Solute carrier family 12 member 5 (SLC12A5) in Macaca fascicularis

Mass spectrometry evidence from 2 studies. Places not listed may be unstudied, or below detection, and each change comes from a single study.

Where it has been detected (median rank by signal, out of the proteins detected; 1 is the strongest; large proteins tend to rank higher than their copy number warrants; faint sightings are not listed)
- cerebral cortex | rank 380 of 5300 (1 study)
- spinal cord | rank 750 of 5200 (1 study)

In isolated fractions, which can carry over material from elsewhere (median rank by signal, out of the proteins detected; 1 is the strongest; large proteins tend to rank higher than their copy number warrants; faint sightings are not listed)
- cerebral cortex, synaptosomes | rank 470 of 7900 (1 study)